# Rhodotorula toruloides RHTO_02352 Peptidase M20 domain-containing protein 2 [M7XKS7]

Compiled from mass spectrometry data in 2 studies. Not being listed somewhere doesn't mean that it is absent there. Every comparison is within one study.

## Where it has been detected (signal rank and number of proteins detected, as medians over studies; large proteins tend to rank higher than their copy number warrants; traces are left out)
- cultured cells | no. 1400 of 3100 (1 study)

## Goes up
- Rhodotorula toruloides CBS 14 cells grown in batch bioreactor cultures under nitrogen limitation; xylose vs glucose as sole carbon source: quantified only in xylose (n=3)
- Rhodotorula toruloides cells grown on xylose in batch bioreactors; 120 h stationary phase vs 48 h exponential phase: 1.5× (n=3)
- Rhodotorula toruloides cells grown on xylose in batch bioreactors; 168 h late stationary phase vs 48 h exponential phase: 1.6× (n=3)

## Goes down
- Rhodotorula toruloides cells grown on xylose in batch bioreactors; adapted strain with 20 mmol/L H2O2 (171 h) vs parental strain without H2O2 (168 h), both in late stationary phase: 1.6× (n=3)